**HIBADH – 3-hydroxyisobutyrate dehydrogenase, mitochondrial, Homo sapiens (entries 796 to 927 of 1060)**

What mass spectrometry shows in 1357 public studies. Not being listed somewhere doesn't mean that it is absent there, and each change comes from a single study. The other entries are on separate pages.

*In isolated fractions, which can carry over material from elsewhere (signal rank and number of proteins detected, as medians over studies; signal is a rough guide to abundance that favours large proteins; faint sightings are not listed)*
- MCF7 cells, membrane and organelle fraction — no. 430 of 1800 (1 study)
- foreskin fibroblasts, cytoplasm — no. 800 of 5900 (1 study)
- MDA-MB-231 cells, membranes — no. 720 of 4300 (1 study)
- retina, RIPA buffer extract — no. 740 of 4600 (1 study)
- HD-MB03 cells, nucleus — no. 520 of 2200 (1 study)
- trophectoderm stem cells, nanovesicles — no. 510 of 2100 (1 study)
- HEK293 cells, mitochondria — no. 620 of 2900 (7 studies, 260 to 950)
- Caco-2 cells, culture medium — no. 540 of 2000 (1 study)
- C91/PL cells, virions (Homo sapiens with Human T-lymphotropic virus 1) — no. 570 of 2100 (1 study)
- DOK cells, migrasomes — no. 650 of 2300 (1 study)
- kidney organoids, cellular fraction — no. 890 of 4100 (1 study)
- umbilical vein endothelial cells, mitochondria (Homo sapiens with Acinetobacter baumannii) — no. 700 of 2600 (1 study)
- hippocampus, lysis buffer extract — no. 920 of 4300 (1 study)
- spinal cord, synaptoneurosomes — no. 1100 of 5500 (1 study)
- fibroblasts, organelles — no. 1200 of 6700 (1 study)
- blood plasma, depleted of abundant proteins — no. 760 of 2600 (2 studies, 76 to 1400)
- pancreatic cancer cell lines, cell surface — no. 900 of 3600 (1 study)
- HEK293 cells, nucleoplasm — no. 900 of 3400 (1 study)
- IMR-90 cells, insoluble fraction — no. 1400 of 7300 (1 study)
- white matter, extracellular vesicles — no. 940 of 3500 (1 study)
- kidney organoids, extracellular matrix — no. 960 of 3500 (1 study)
- angular gyrus, Sarkosyl-soluble fraction — no. 1000 of 4000 (1 study)
- 16HBE14o- cells, microvesicles — no. 1100 of 3800 (1 study)
- fibroblasts, organelles (Homo sapiens with Murine respirovirus) — no. 1400 of 6700 (1 study)
- fibroblasts, nucleus — no. 1400 of 6600 (1 study)
- A549 cells, late endosomes (Homo sapiens with Influenza A virus) — no. 1500 of 7200 (1 study)
- fibroblasts, nucleus (Homo sapiens with Murine respirovirus) — no. 1500 of 6600 (1 study)
- HEK293 cells, soluble fraction — no. 1200 of 4200 (1 study)
- metastatic melanoma tissue, extracellular vesicles — no. 1600 of 6000 (1 study)
- LAPC-4 cells, extracellular vesicles — no. 1500 of 5600 (1 study)

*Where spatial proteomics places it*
- mitochondrion — U2OS cells, NCI-H1975 cells, NCI-H2009 cells, NCI-H727 cells, Flp-In 293 cells, MRC-5 cells, liver, HEK293 cells, SGBS adipocytes, THP-1 cells, iNeurons, iPSC-CMs, CFBE41o- cells, A549 cells

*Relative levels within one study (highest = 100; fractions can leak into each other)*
- biliary tract cancer cell lines 100, prostate cancer cell lines 79, esophagus cancer cell lines 76, central nervous system cancer cell lines 69, down to thyroid cancer cells 25
- hCMEC/D3 cells plasma membrane 100, hCMEC/D3 cells crude membranes 99, HBMEC/ciB cells plasma membrane 46, HBMEC/ciB cells crude membranes 44
- SK-BR-3 cells 100, HCC70 cells 92, MCF7 cells 54, HCC1569 cells 50, down to BT-549 cells 31
- T47D cells 100, HCC1419 cells 100, MCF7 cells 70, MDA-MB-157 cells 57, down to SUM149PT cells 37
- hepatocytes 100, Kupffer cells 16, hepatic stellate cells 6, liver sinusoidal endothelial cells 2
- HT-29 cells 100, induced pluripotent stem cells 36, RKO cells 26
- foreskin fibroblasts 100, embryoid bodies 79, embryonic stem cells 43
- HL-60 cells 100, NB4 cells 81, ML-2 cells 79, Kasumi-1 cells 73, down to UT-7 cells 10
- SK-MEL-3 cells 100, G-361 cells 38, A375 cells 30, RPMI-7951 cells 28, down to SH-4 cells 18
- 697 cells 100, ALL-PO cells 90, COG-LL-355h cells 81, COG-LL-394h cells 70, down to SEM cells 21
- AsPC-1 cells 100, Hs 766T cells 26, PL45 cells 15, MIA PaCa-2 cells 13
- foreskin fibroblasts 100, embryonic stem cells 35, 2102Ep cells 25
- Caco-2 cells membranes 100, SK-BR-3 cells membranes 38
- NUGC cells 100, MKN cells 46, HFE cells 32
- fractions of trophectoderm stem cells: nanovesicles 100, whole 30, extracellular vesicles 9
- CAL-33 cells 100, SK-N-AS cells 85, HEK293T cells 51, Jurkat cells 42
- adipocytes 100, stromal vascular fraction 27, white adipose tissue 26
- RPE1 cells 100, U2OS cells 83, HEK293T cells 72, HCT116 cells 50
- HuH-1 cells 100, HepG2 cells 98, SNU-387 cells 89, Hep3B cells 53, down to HLE cells 21
- NCI-H1975 cells 100, NCI-H2030 cells 67, A431 cells 51, MCF7 cells 48, down to SK-MEL-147 cells 24
- AsPC-1 cells 100, Panc 10.05 cells 64, HPAC cells 53, SW1990 cells 37, down to MIA PaCa-2 cells 18
- HuH-1 cells 100, HepG2 cells 98, SNU-387 cells 87, Huh-6 cells 53, down to HLE cells 21
- NLF cells 100, SH-SY5Y cells 99, NBL-S cells 42
- GIN31 cells 100, GIN8 cells 78, astrocytes 53, GIN28 cells 49
- pancreatic stellate cells 100, PANC-1 and stellate cell co-culture 49, PANC-1 cells 42
- KURAMOCHI cells 100, SK-OV-3 cells 87, OVSAHO cells 74, IGROV1 cells 58, down to NIH:OVCAR-3 cells 15
- fractions of neural stem cells: cytosol 100, whole 83, nucleus 22
- MCF10A cells 100, MDA-MB-231 cells 87, BT-549 cells 37
- fractions of HEK293T cells: whole 100, SEC61b-positive ER membrane vesicles 41, microsomes 30
- fractions of MDA-MB-231 cells: motile vesicles 100, blebbisomes 43, large extracellular vesicles 27, small extracellular vesicles 2

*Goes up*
- human 1BR3-hTERT immortalized fibroblasts; 6 Gy irradiation (48 h) vs untreated, in PBRM1 knockout cells: 1.8-fold (n=2)
- human 22Rv1 prostate cancer cells vs human RWPE-1 benign prostate epithelial cells; 22Rv1 prostate cancer cells vs benign RWPE-1 cells, both in MEM: 2.5-fold (n=3)
- human A375 melanoma cells; vemurafenib (24 h) vs untreated: 1.6-fold (n=3)
- human A431 epidermoid carcinoma cells; gefitinib (48 h) vs untreated, both with control siRNA: 1.3-fold (n=3)
- human A549 lung adenocarcinoma cells; dexamethasone (1 µM, 48 h) vs untreated: 1.5-fold (n=4)
- human AC16 cardiomyocyte cell line cells; shRPL3 with RPL3L expression vs parental RPL3-expressing cells, both with doxycycline for 8 days: 1.9-fold (n=3)
- conditioned medium of human adipocytes differentiated in culture from adipose-derived stem cells; HSL siRNA knockdown vs control GFP siRNA: 2.3-fold (n=8)
- chronically stimulated human primary CD8+ T cells expanded in culture; TWS119 (7 µmol/L) vs DMSO: 1.5-fold (n=3)
- cultured human cells (FamB set); Torin vs DMSO: 1.4-fold (n=4)
- normal human dermal fibroblasts cultured in vitro; conversion into adipocyte-like cells vs non-converted fibroblasts: 2.7-fold (n=6)
- human neocortex-derived neuroepithelial stem cell cultures; 30 days of differentiation vs undifferentiated stem cells: 3.1-fold (n=3)
- human neocortex-derived neuroepithelial stem cell cultures; 60 days of differentiation vs undifferentiated stem cells: 4.2-fold (n=3)
- human neocortex-derived neuroepithelial stem cell cultures; 90 days of differentiation vs undifferentiated stem cells: 3.7-fold (n=3)
- human neocortex-derived neuroepithelial stem cell cultures; 120 days of differentiation vs undifferentiated stem cells: 4.2-fold (n=2)
- adipocytes differentiated in culture from stromal vascular fraction cells of human subcutaneous adipose tissue; rosiglitazone vs solvent control: 2.9-fold (n=7)
- embryoid bodies differentiated from human hi12 iPSCs vs human hi12 induced pluripotent stem cells; embryoid bodies vs iPSCs: 1.5-fold (n=3)
- embryoid bodies differentiated from human H9 embryonic stem cells vs human H9 embryonic stem cells; embryoid body differentiation vs undifferentiated stem cells: 1.4-fold (n=3)
- embryoid bodies differentiated from human HS980 embryonic stem cells vs human HS980 embryonic stem cells; embryoid body differentiation vs undifferentiated stem cells: 1.8-fold (n=3)
- esophageal biopsies from humans; Barrett's esophagus vs normal esophagus: 4.8-fold (n=5)
- human EW-1 Ewing sarcoma cells with doxycycline-inducible EWSR1-FLI1 shRNA; doxycycline-induced EWSR1-FLI1 knockdown vs untreated: 2-fold (n=3)
- human EW-7 Ewing sarcoma cells with doxycycline-inducible EWSR1-FLI1 shRNA; doxycycline-induced EWSR1-FLI1 knockdown vs untreated: 1.9-fold (n=3)
- human GSC456 glioblastoma stem cells; YRDC knockdown vs control knockdown, both in high threonine medium: 1.3-fold (n=4)
- human HCC827 lung adenocarcinoma cells; gefitinib-resistant HCC827/GR vs parental HCC827: 2.4-fold (n=3)
- human HCT116 colorectal cancer cells; CSC-enriched spheroids in serum-free 3D culture vs adherent parental cells in serum-containing medium: 2.8-fold (n=3)
- human HEK293 cells; MRPS27 knockout vs wild type: 3.4-fold (n=4)
- human HEK293T cells; chronic heat stress 39 °C for 4 days vs 37 °C, wild type: 1.8-fold (n=3)
- human HEK293T cells; chronic heat stress 39 °C for 4 days vs 37 °C, Hsp90α knockout: 1.8-fold (n=3)
- human HEK293T cells; chronic heat stress 39 °C for 4 days vs 37 °C, Hsp90β knockout: 1.8-fold (n=3)
- human HEK293T cells; DMAC1 knockout vs wild type: 1.5-fold (n=3)
- human induced pluripotent stem cells undergoing hepatogenic differentiation; day 12 of HC3X differentiation vs day 0 undifferentiated: 6.3-fold (n=4)
- human induced pluripotent stem cells undergoing hepatogenic differentiation; day 20 of HC3X differentiation vs day 0 undifferentiated: 6.7-fold (n=4)
- human HL-60 acute myeloid leukemia cells; venetoclax-azacitidine resistant subline vs parental: 2.4-fold (n=4)
- human HL-60 clone 15 cells; sodium butyrate (0.5 mM, 5 days) vs undifferentiated: 1.8-fold (n=4)
- human HL-60 clone 15 cells; sodium butyrate plus IL-5 (5 days) vs undifferentiated: 1.9-fold (n=4)
- human HMC3 microglial cells; Torin2 (24 h) vs DMSO: 1.5-fold (n=3)
- human HT-1080 cells; PSTK knockout vs wild type, both treated with BSO: 1.5-fold (n=5)
- human HT29 colorectal cancer cells; PHD2 and GSTP1 double knockout vs control: 1.9-fold (n=3)
- human imBMEP-A immortalized bone marrow erythroid progenitor cells; day 7 vs day 0 of differentiation: 3.4-fold (n=8)
- NP-40-insoluble fraction of human IMR90 lung fibroblasts; replicative senescent vs proliferative, both ATP-supplemented: 1.6-fold (n=4)
- NP-40-soluble fraction of human IMR90 lung fibroblasts; replicative senescent vs proliferative: 1.6-fold (n=4)
- total lysate of human IMR90 lung fibroblasts; replicative senescent vs proliferative: 1.5-fold (n=4)
- proliferative early-passage human IMR90 lung fibroblasts; Inflachromene (5 days) vs untreated: 2.1-fold (n=3)
- proliferative early-passage human IMR90 lung fibroblasts; serum starvation (0.01% FBS, 1 day) vs complete medium: 1.6-fold (n=3)
- induced hepatocytes differentiated from human iPSCs in culture vs human induced pluripotent stem cells; induced hepatocytes vs iPSCs, both control: 6.5-fold (n=5)
- H9 human embryonic stem cells differentiating into induced neurons by NGN2 induction; day 2 vs day 0 of neuronal differentiation: 1.4-fold (n=2)
- H9 human embryonic stem cells differentiating into induced neurons by NGN2 induction; day 4 vs day 0 of neuronal differentiation: 1.8-fold (n=2)
- H9 human embryonic stem cells differentiating into induced neurons by NGN2 induction; day 6 vs day 0 of neuronal differentiation: 1.8-fold (n=2)
- H9 human embryonic stem cells differentiating into induced neurons by NGN2 induction; day 8 vs day 0 of neuronal differentiation: 1.9-fold (n=2); this study has 2 more such comparisons
- human iPSC-derived NGN2-induced glial-free excitatory neurons (igNeurons) differentiated from iPSCs; 9 days of differentiation vs undifferentiated iPSCs: 1.5-fold (n=3)
- human iPSC-derived NGN2-induced glial-free excitatory neurons (igNeurons) differentiated from iPSCs; day 40 neurons vs undifferentiated iPSCs: 2.3-fold (n=3)
- human iPSC-derived cells carrying doxycycline-inducible NGN2, cultured feeder-free; day 7 of neuronal induction vs undifferentiated iPSCs: 2.1-fold (n=3)
- human iPSC-derived cells carrying doxycycline-inducible NGN2, cultured feeder-free; day 14 of neuronal induction vs undifferentiated iPSCs: 1.9-fold (n=3)
- human iPSC-derived cardiomyocytes; day 60 vs day 5 of maturation, wild type: 10-fold (n=3)
- human induced pluripotent stem cells differentiated into keratinocytes in culture; day 17 of differentiation vs day 0: 2.2-fold (n=5)
- human KOLF2.1J iPSCs differentiated into neurons in culture; day 7 of neuronal differentiation vs undifferentiated iPSCs: 1.8-fold (n=5)
- human KOLF2.1J iPSCs differentiated into neurons in culture; day 10 of neuronal differentiation vs undifferentiated iPSCs: 2-fold (n=5)
- human KOLF2.1J iPSCs differentiated into neurons in culture; day 14 of neuronal differentiation vs undifferentiated iPSCs: 1.9-fold (n=5)
- human KOLF2.1J iPSCs differentiated into neurons in culture; day 21 of neuronal differentiation vs undifferentiated iPSCs: 1.7-fold (n=5)
- human Ff-I01 iPSCs differentiated into hepatocyte-like cells in 2D culture; day 11 of differentiation vs day 0 iPSCs: 2-fold (n=3)
- human Ff-I01 iPSCs differentiated into hepatocyte-like cells in 2D culture; day 13 of differentiation vs day 0 iPSCs: 3.3-fold (n=3)
- human Ff-I01 iPSCs differentiated into hepatocyte-like cells in 2D culture; day 17 of differentiation vs day 0 iPSCs: 4.7-fold (n=2)
- human Ff-I01 iPSCs differentiated into hepatocyte-like cells in 2D culture; day 21 of differentiation vs day 0 iPSCs: 2.5-fold (n=3)
- human Jurkat T cells; activation for 18 h vs unstimulated: 1.5-fold (n=3)
- human K562 cells with SNORD127 gene inactivated; PMA vs untreated, in SNORD127-inactivated cells: 1.6-fold (n=3)
- human K562 cells with SNORD91A gene inactivated; PMA vs untreated, in SNORD91A-inactivated cells: 1.8-fold (n=4)
- immortalized human KM155C25 skeletal muscle satellite cells; differentiation day 1 (24 h) vs proliferating myoblasts (day -1): 1.4-fold (n=3)
- immortalized human KM155C25 skeletal muscle satellite cells; differentiation day 2 (48 h) vs proliferating myoblasts (day -1): 1.6-fold (n=3)
- immortalized human KM155C25 skeletal muscle satellite cells; differentiation day 3 (72 h) vs proliferating myoblasts (day -1): 1.5-fold (n=3)
- immortalized human KM155C25 skeletal muscle satellite cells; differentiation day 4 (96 h) vs proliferating myoblasts (day -1): 1.5-fold (n=3)
- fresh-frozen tumour tissue from patients with liver or bile duct cancers; hepatocellular carcinoma vs intrahepatic cholangiocarcinoma on normal liver: 3.3-fold (n=6)
- human LNCaP prostate cancer cells grown as 3D organoids in matrix; apalutamide-resistant vs parental: 1.6-fold (n=4)